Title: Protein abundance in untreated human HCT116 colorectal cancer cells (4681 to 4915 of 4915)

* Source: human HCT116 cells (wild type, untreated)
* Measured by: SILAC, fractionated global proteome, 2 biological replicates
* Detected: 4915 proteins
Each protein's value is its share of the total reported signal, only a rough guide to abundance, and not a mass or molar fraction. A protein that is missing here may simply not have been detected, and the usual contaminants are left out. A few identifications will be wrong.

Peroxisomal acyl-coenzyme A oxidase 3 (ACOX3): 0.81 ppm, seen in 1 of 2; Solute carrier family 12 member 7 (SLC12A7): 0.8 ppm; Tetraspanin-13 (TSPAN13): 0.8 ppm, seen in 1 of 2; Bromodomain-containing protein 3 (BRD3): 0.8 ppm, seen in 1 of 2; Prostate tumor-overexpressed gene 1 protein (PTOV1): 0.8 ppm, seen in 1 of 2; MAP7 domain-containing protein 1 (MAP7D1): 0.79 ppm; Complement decay-accelerating factor (CD55): 0.79 ppm, seen in 1 of 2; Ankyrin repeat domain-containing protein 50 (ANKRD50): 0.78 ppm, seen in 1 of 2; NADH-cytochrome b5 reductase 1 (CYB5R1): 0.78 ppm, seen in 1 of 2; Serine/threonine-protein kinase 32C (STK32C): 0.78 ppm, seen in 1 of 2; Charged multivesicular body protein 7 (CHMP7): 0.78 ppm, seen in 1 of 2.
Trafficking protein particle complex subunit 13 (TRAPPC13): 0.78 ppm, seen in 1 of 2; Methylthioribose-1-phosphate isomerase (MRI1): 0.77 ppm, seen in 1 of 2; Metal transporter CNNM2 (CNNM2): 0.77 ppm, seen in 1 of 2; MICAL-like protein 2 (MICALL2): 0.77 ppm; Matrix metalloproteinase-15 (MMP15): 0.77 ppm, seen in 1 of 2; Kinesin-like protein KIF3B (KIF3B): 0.76 ppm; Transcription factor 12 (TCF12): 0.76 ppm, seen in 1 of 2; CDGSH iron-sulfur domain-containing protein 3, mitochondrial (CISD3): 0.76 ppm; Leucine-rich repeat-containing protein 57 (LRRC57): 0.76 ppm; NADH-ubiquinone oxidoreductase chain 5 (MT-ND5): 0.76 ppm; NBAS subunit of NRZ tethering complex (NBAS): 0.76 ppm.
Serine/threonine-protein kinase tousled-like 1 (TLK1): 0.76 ppm; Mediator of RNA polymerase II transcription subunit 24 (MED24): 0.76 ppm, seen in 1 of 2; Haloacid dehalogenase-like hydrolase domain-containing protein 2 (HDHD2): 0.75 ppm, seen in 1 of 2; RAD51-associated protein 1 (RAD51AP1): 0.75 ppm; TRAF family member-associated NF-kappa-B activator (TANK): 0.75 ppm; Huntingtin-interacting protein 1 (HIP1): 0.74 ppm, seen in 1 of 2; Beta-1,4-galactosyltransferase 3 (B4GALT3): 0.74 ppm; Codanin-1 (CDAN1): 0.74 ppm; ATP-binding cassette sub-family C member 4 (ABCC4): 0.73 ppm; Dysbindin (DTNBP1): 0.72 ppm, seen in 1 of 2; Calcium and integrin-binding protein 1 (CIB1): 0.72 ppm, seen in 1 of 2.
Rho GTPase-activating protein 26 (ARHGAP26): 0.72 ppm, seen in 1 of 2; Uncharacterized protein KIAA2013 (KIAA2013): 0.71 ppm; Mediator of RNA polymerase II transcription subunit 16 (MED16): 0.71 ppm, seen in 1 of 2; Histone-lysine N-methyltransferase NSD2 (NSD2): 0.71 ppm; Dephospho-CoA kinase domain-containing protein (DCAKD): 0.71 ppm; Unconventional myosin-XIX (MYO19): 0.7 ppm; Alpha-ketoglutarate-dependent dioxygenase alkB homolog 3 (ALKBH3): 0.7 ppm; E3 ubiquitin-protein ligase XIAP (XIAP): 0.7 ppm, seen in 1 of 2; TATA box-binding protein-like 1 (TBPL1): 0.7 ppm, seen in 1 of 2; Synaptotagmin-1 (SYT1): 0.69 ppm, seen in 1 of 2; Patatin-like phospholipase domain-containing protein 6 (PNPLA6): 0.69 ppm, seen in 1 of 2.
Sperm-associated antigen 5 (SPAG5): 0.69 ppm, seen in 1 of 2; Calpain-7 (CAPN7): 0.69 ppm; Signal peptidase complex catalytic subunit SEC11C (SEC11C): 0.69 ppm, seen in 1 of 2; Zinc finger protein 629 (ZNF629): 0.69 ppm; Zinc finger protein 346 (ZNF346): 0.68 ppm, seen in 1 of 2; CDP-diacylglycerol--inositol 3-phosphatidyltransferase (CDIPT): 0.68 ppm, seen in 1 of 2; DNA oxidative demethylase ALKBH2 (ALKBH2): 0.66 ppm, seen in 1 of 2; Kinase D-interacting substrate of 220 kDa (KIDINS220): 0.66 ppm, seen in 1 of 2; Beta-arrestin-2 (ARRB2): 0.66 ppm; DnaJ homolog subfamily C member 16 (DNAJC16): 0.66 ppm, seen in 1 of 2; SH2 domain-containing protein 3A (SH2D3A): 0.66 ppm.
Neugrin (NGRN): 0.65 ppm, seen in 1 of 2; Calmodulin-regulated spectrin-associated protein 1 (CAMSAP1): 0.65 ppm; Homocysteine-responsive endoplasmic reticulum-resident ubiquitin-like domain member 1 protein (HERPUD1): 0.64 ppm; Intersectin-1 (ITSN1): 0.64 ppm; Protein phosphatase Slingshot homolog 3 (SSH3): 0.64 ppm; Ribonuclease H1 (RNASEH1): 0.63 ppm, seen in 1 of 2; BPTF-associated chromatin complex component 1 (BACC1): 0.63 ppm, seen in 1 of 2; Mediator of RNA polymerase II transcription subunit 28 (MED28): 0.63 ppm, seen in 1 of 2; Cell division cycle-associated protein 7 (CDCA7): 0.63 ppm, seen in 1 of 2; Ubiquitin carboxyl-terminal hydrolase 24 (USP24): 0.62 ppm, seen in 1 of 2; C-Maf-inducing protein (CMIP): 0.61 ppm.
Zinc finger Y-chromosomal protein (ZFY/ZFX): 0.6 ppm; Calmodulin-regulated spectrin-associated protein 3 (CAMSAP3): 0.6 ppm, seen in 1 of 2; Arf-GAP with GTPase, ANK repeat and PH domain-containing protein 3 (AGAP3): 0.59 ppm, seen in 1 of 2; Transcription intermediary factor 1-alpha (TRIM24): 0.59 ppm, seen in 1 of 2; Intraflagellar transport protein 74 homolog (IFT74): 0.59 ppm; Protein Shroom2 (SHROOM2): 0.59 ppm, seen in 1 of 2; Myosin light chain 6B (MYL6B): 0.59 ppm; Bridge-like lipid transfer protein family member 3B (BLTP3B): 0.59 ppm; Lethal(2) giant larvae protein homolog 1 (LLGL1): 0.59 ppm, seen in 1 of 2; Zinc finger protein 121 (ZNF121): 0.58 ppm; Inhibitor of nuclear factor kappa-B kinase subunit beta (IKBKB): 0.57 ppm, seen in 1 of 2.
Bax inhibitor 1 (TMBIM6): 0.57 ppm; Breast cancer anti-estrogen resistance protein 3 (BCAR3): 0.57 ppm, seen in 1 of 2; Tribbles homolog 1 (TRIB1): 0.57 ppm, seen in 1 of 2; Coiled-coil domain-containing protein 50 (CCDC50): 0.56 ppm, seen in 1 of 2; Merlin (NF2): 0.56 ppm, seen in 1 of 2; Transcription elongation factor SPT4 (SUPT4H1): 0.55 ppm; Mixed lineage kinase domain-like protein (MLKL): 0.55 ppm; Non-receptor tyrosine-protein kinase TNK1 (TNK1): 0.55 ppm; Laminin subunit beta-2 (LAMB2): 0.54 ppm, seen in 1 of 2; Sarcolemmal membrane-associated protein (SLMAP): 0.53 ppm, seen in 1 of 2; 52 kDa repressor of the inhibitor of the protein kinase (THAP12): 0.53 ppm, seen in 1 of 2.
Probable helicase with zinc finger domain (HELZ): 0.53 ppm; Phosphatidylinositide phosphatase SAC2 (INPP5F): 0.53 ppm; Solute carrier family 38 member 10 (SLC38A10): 0.53 ppm; Exocyst complex component 4 (EXOC4): 0.53 ppm, seen in 1 of 2; M-phase-specific PLK1-interacting protein (MPLKIP): 0.53 ppm, seen in 1 of 2; Myotubularin-related protein 5 (SBF1): 0.53 ppm; Glypican-4 (GPC4/GPC6): 0.52 ppm, seen in 1 of 2; Threonine--tRNA ligase 2, cytoplasmic (TARS3): 0.52 ppm, seen in 1 of 2; 2-methoxy-6-polyprenyl-1,4-benzoquinol methylase, mitochondrial (COQ5): 0.52 ppm; Transmembrane protein 245 (TMEM245): 0.52 ppm, seen in 1 of 2; Putative ATP-dependent DNA helicase DDX11-like protein 8 (DDX11L8/DDX12P/DDX11): 0.51 ppm, seen in 1 of 2.
Spindlin interactor and repressor of chromatin-binding protein (SPINDOC): 0.51 ppm, seen in 1 of 2; R3H and coiled-coil domain-containing protein 1 (R3HCC1): 0.51 ppm; Serum response factor-binding protein 1 (SRFBP1): 0.5 ppm; Nuclear factor related to kappa-B-binding protein (NFRKB): 0.5 ppm; Tumor necrosis factor alpha-induced protein 2 (TNFAIP2): 0.5 ppm; Kinesin-like protein KIF14 (KIF14): 0.48 ppm, seen in 1 of 2; Zinc finger CCCH domain-containing protein 3 (ZC3H3): 0.48 ppm; Prolyl 4-hydroxylase subunit alpha-2 (P4HA2): 0.48 ppm; E3 ubiquitin-protein ligase RNF113A (RNF113A): 0.48 ppm; 7-methylguanosine phosphate-specific 5'-nucleotidase (NT5C3B): 0.47 ppm, seen in 1 of 2; Serine/threonine-protein kinase tousled-like 2 (TLK2): 0.46 ppm.
Superkiller complex protein 3 (SKIC3): 0.46 ppm, seen in 1 of 2; KH domain-containing, RNA-binding, signal transduction-associated protein 3 (KHDRBS3): 0.45 ppm, seen in 1 of 2; Zinc finger protein 217 (ZNF217): 0.45 ppm; Myocyte-specific enhancer factor 2D (MEF2D): 0.45 ppm, seen in 1 of 2; NmrA-like family domain-containing protein 1 (NMRAL1): 0.44 ppm, seen in 1 of 2; Mannosyl-oligosaccharide 1,2-alpha-mannosidase IB (MAN1A2): 0.44 ppm, seen in 1 of 2; E3 ubiquitin-protein ligase synoviolin (SYVN1): 0.43 ppm, seen in 1 of 2; ELMO domain-containing protein 2 (ELMOD2): 0.43 ppm, seen in 1 of 2; Uncharacterized protein C14orf119 (C14orf119): 0.43 ppm, seen in 1 of 2; DDB1- and CUL4-associated factor 12 (DCAF12): 0.43 ppm, seen in 1 of 2; Rho family-interacting cell polarization regulator 1 (RIPOR1): 0.42 ppm.
Disintegrin and metalloproteinase domain-containing protein 19 (ADAM19): 0.42 ppm, seen in 1 of 2; Sialate O-acetylesterase (SIAE): 0.42 ppm, seen in 1 of 2; Capping protein-inhibiting regulator of actin dynamics (CRACD): 0.42 ppm, seen in 1 of 2; Centrosomal protein of 41 kDa (CEP41): 0.41 ppm; Zinc finger protein 184 (ZNF184): 0.41 ppm; Protein phosphatase 1 regulatory subunit 21 (PPP1R21): 0.41 ppm, seen in 1 of 2; Biorientation of chromosomes in cell division protein 1 (BOD1): 0.41 ppm, seen in 1 of 2; Golgin subfamily A member 5 (GOLGA5): 0.41 ppm, seen in 1 of 2; UDP-glucuronic acid decarboxylase 1 (UXS1): 0.41 ppm, seen in 1 of 2; Acyl-CoA:lysophosphatidylglycerol acyltransferase 1 (LPGAT1): 0.41 ppm; Double-strand break repair protein MRE11 (MRE11): 0.4 ppm.
tRNA-specific adenosine deaminase 2 (ADAT2): 0.4 ppm, seen in 1 of 2; Sodium- and chloride-dependent taurine transporter (SLC6A6): 0.4 ppm, seen in 1 of 2; CDKN2A-interacting protein (CDKN2AIP): 0.39 ppm, seen in 1 of 2; Methionine--tRNA ligase, mitochondrial (MARS2): 0.39 ppm, seen in 1 of 2; E3 ubiquitin-protein ligase Jade-2 (JADE2): 0.39 ppm, seen in 1 of 2; [F-actin]-monooxygenase MICAL3 (MICAL3): 0.38 ppm; Microtubule-associated protein RP/EB family member 3 (MAPRE3): 0.38 ppm; Unconventional myosin-Vb (MYO5B): 0.38 ppm, seen in 1 of 2; DNA-(apurinic or apyrimidinic site) endonuclease 2 (APEX2): 0.38 ppm, seen in 1 of 2; CAP-Gly domain-containing linker protein 2 (CLIP2): 0.37 ppm, seen in 1 of 2; Helicase SRCAP (SRCAP): 0.37 ppm, seen in 1 of 2.
Centrosomal protein POC5 (POC5): 0.36 ppm, seen in 1 of 2; Ankyrin repeat domain-containing protein SOWAHC (SOWAHC): 0.36 ppm; Endoplasmic reticulum mannosyl-oligosaccharide 1,2-alpha-mannosidase (MAN1B1): 0.36 ppm; Alanine--tRNA ligase, mitochondrial (AARS2): 0.36 ppm, seen in 1 of 2; Protein jagged-1 (JAG1): 0.35 ppm, seen in 1 of 2; Serine/threonine-protein kinase 11-interacting protein (STK11IP): 0.35 ppm, seen in 1 of 2; Protein phosphatase 1F (PPM1F): 0.35 ppm; 5-taurinomethyluridine-[tRNA] synthase subunit MTO1, mitochondrial (MTO1): 0.34 ppm; Echinoderm microtubule-associated protein-like 3 (EML3): 0.34 ppm; Plakophilin-4 (PKP4): 0.34 ppm, seen in 1 of 2; Myotubularin-related protein 12 (MTMR12): 0.34 ppm.
Tyrosine-protein kinase ABL1 (ABL1): 0.33 ppm; E3 ubiquitin-protein ligase UHRF2 (UHRF2): 0.33 ppm, seen in 1 of 2; Prominin-1 (PROM1): 0.33 ppm, seen in 1 of 2; ATP-binding cassette sub-family C member 2 (ABCC2): 0.33 ppm, seen in 1 of 2; Trafficking protein particle complex subunit 8 (TRAPPC8): 0.33 ppm, seen in 1 of 2; Serine hydrolase BPHL (BPHL): 0.33 ppm, seen in 1 of 2; BMP-2-inducible protein kinase (BMP2K): 0.33 ppm; 1-acyl-sn-glycerol-3-phosphate acyltransferase beta (AGPAT2): 0.32 ppm, seen in 1 of 2; DNA dC->dU-editing enzyme APOBEC-3D (APOBEC3D/APOBEC3F): 0.32 ppm, seen in 1 of 2; Receptor-type tyrosine-protein phosphatase epsilon (PTPRE): 0.32 ppm; Sorting nexin-18 (SNX18): 0.31 ppm, seen in 1 of 2.
E3 ubiquitin-protein ligase LRSAM1 (LRSAM1): 0.31 ppm, seen in 1 of 2; FAST kinase domain-containing protein 1, mitochondrial (FASTKD1): 0.31 ppm; Retinoblastoma-like protein 1 (RBL1): 0.3 ppm, seen in 1 of 2; Magnesium transporter MRS2 homolog, mitochondrial (MRS2): 0.3 ppm, seen in 1 of 2; RILP-like protein 1 (RILPL1): 0.3 ppm, seen in 1 of 2; Inositol polyphosphate-4-phosphatase type I A (INPP4A): 0.29 ppm; 2-oxoadipate dehydrogenase complex component E1 (DHTKD1): 0.29 ppm; Protein diaphanous homolog 3 (DIAPH3): 0.29 ppm, seen in 1 of 2; Nuclear factor of activated T-cells 5 (NFAT5): 0.28 ppm, seen in 1 of 2; Mediator of RNA polymerase II transcription subunit 13-like (MED13L): 0.28 ppm; Ornithine decarboxylase (ODC1): 0.27 ppm, seen in 1 of 2.
Zinc finger CCHC domain-containing protein 3 (ZCCHC3): 0.27 ppm, seen in 1 of 2; Exocyst complex component 3 (EXOC3): 0.27 ppm, seen in 1 of 2; 1-acyl-sn-glycerol-3-phosphate acyltransferase alpha (AGPAT1): 0.27 ppm, seen in 1 of 2; Mitochondrial potassium channel ATP-binding subunit (ABCB8): 0.27 ppm, seen in 1 of 2; Cell adhesion molecule 4 (CADM4): 0.26 ppm, seen in 1 of 2; Endonuclease 8-like 2 (NEIL2): 0.26 ppm; Zinc finger protein 592 (ZNF592): 0.26 ppm; Ubiquinol-cytochrome c reductase complex assembly factor 1 (UQCC1): 0.26 ppm, seen in 1 of 2; Ubiquitin carboxyl-terminal hydrolase 4 (USP4): 0.26 ppm; Cytospin-B (SPECC1): 0.25 ppm; Protein Shroom3 (SHROOM3): 0.25 ppm.
KAT8 regulatory NSL complex subunit 3 (KANSL3): 0.25 ppm, seen in 1 of 2; Protein LRATD2 (LRATD2): 0.25 ppm, seen in 1 of 2; Phosphatidylinositol 4-kinase alpha (PI4KA): 0.24 ppm; Ankyrin repeat and LEM domain-containing protein 2 (ANKLE2): 0.24 ppm; Chloride channel protein 2 (CLCN2): 0.24 ppm; Protein PALS1 (PALS1): 0.24 ppm; Calcium/calmodulin-dependent protein kinase kinase 2 (CAMKK2): 0.24 ppm, seen in 1 of 2; Serine/threonine-protein kinase MRCK gamma (CDC42BPG): 0.24 ppm, seen in 1 of 2; Lysophospholipid acyltransferase LPCAT4 (LPCAT4): 0.23 ppm, seen in 1 of 2; Neuralized-like protein 4 (NEURL4): 0.22 ppm; Heparanase (HPSE): 0.22 ppm, seen in 1 of 2.
Bombesin receptor-activated protein C6orf89 (C6orf89): 0.22 ppm, seen in 1 of 2; Mannosyl-oligosaccharide 1,2-alpha-mannosidase IA (MAN1A1): 0.22 ppm, seen in 1 of 2; Mediator of RNA polymerase II transcription subunit 12 (MED12): 0.22 ppm; Vascular endothelial zinc finger 1 (VEZF1): 0.22 ppm; E3 ubiquitin-protein ligase RNF10 (RNF10): 0.22 ppm, seen in 1 of 2; SWI/SNF-related matrix-associated actin-dependent regulator of chromatin subfamily A-like protein 1 (SMARCAL1): 0.21 ppm, seen in 1 of 2; GATA zinc finger domain-containing protein 1 (GATAD1): 0.21 ppm, seen in 1 of 2; AP-4 complex subunit beta-1 (AP4B1): 0.21 ppm, seen in 1 of 2; Succinate-semialdehyde dehydrogenase, mitochondrial (ALDH5A1): 0.21 ppm; Rab GTPase-activating protein 1 (RABGAP1): 0.2 ppm, seen in 1 of 2; 3',5'-cyclic-AMP phosphodiesterase 4B (PDE4B): 0.19 ppm.
Presenilin-associated rhomboid-like protein, mitochondrial (PARL): 0.18 ppm; Zinc finger and BTB domain-containing protein 21 (ZBTB21): 0.17 ppm, seen in 1 of 2; Transcriptional adapter 3 (TADA3): 0.16 ppm; DDB1- and CUL4-associated factor 10 (DCAF10): 0.15 ppm, seen in 1 of 2; Homologous-pairing protein 2 homolog (PSMC3IP): 0.15 ppm; Syntaxin-binding protein 5 (STXBP5): 0.15 ppm, seen in 1 of 2; Galectin-8 (LGALS8): 0.15 ppm, seen in 1 of 2; Apoptosis-stimulating of p53 protein 2 (TP53BP2): 0.15 ppm; Phosphorylase b kinase regulatory subunit alpha, skeletal muscle isoform (PHKA1): 0.15 ppm, seen in 1 of 2; Ubinuclein-2 (UBN2): 0.14 ppm, seen in 1 of 2; Bromodomain and WD repeat-containing protein 1 (BRWD1): 0.13 ppm, seen in 1 of 2.
Zinc finger protein 16 (ZNF16/ZNF547/ZNF211/…): 0.13 ppm, seen in 1 of 2; Iron-responsive element-binding protein 2 (IREB2): 0.13 ppm, seen in 1 of 2; HEAT repeat-containing protein 5B (HEATR5B): 0.12 ppm, seen in 1 of 2; Mitochondrial nucleoid-associated protein 1 (MTNAP1): 0.11 ppm, seen in 1 of 2; Katanin p80 WD40 repeat-containing subunit B1 (KATNB1): 0.1 ppm, seen in 1 of 2; Kinesin-like protein KIF13B (KIF13B): 0.1 ppm, seen in 1 of 2; Intermembrane lipid transfer protein VPS13A (VPS13A): 0.1 ppm, seen in 1 of 2; Disco-interacting protein 2 homolog A (DIP2A): 0.1 ppm, seen in 1 of 2; Protein furry homolog-like (FRYL): 0.097 ppm, seen in 1 of 2; Zinc finger and BTB domain-containing protein 9 (ZBTB9): 0.095 ppm, seen in 1 of 2; Ras-related protein Rab-38 (RAB38): 0.09 ppm, seen in 1 of 2.
Ankyrin repeat domain-containing protein 16 (ANKRD16): 0.083 ppm, seen in 1 of 2; Protein cereblon (CRBN): 0.083 ppm; Cytochrome c oxidase subunit 3 (MT-CO3): 0.064 ppm, seen in 1 of 2; Protein unc-93 homolog B1 (UNC93B1): 0.053 ppm, seen in 1 of 2.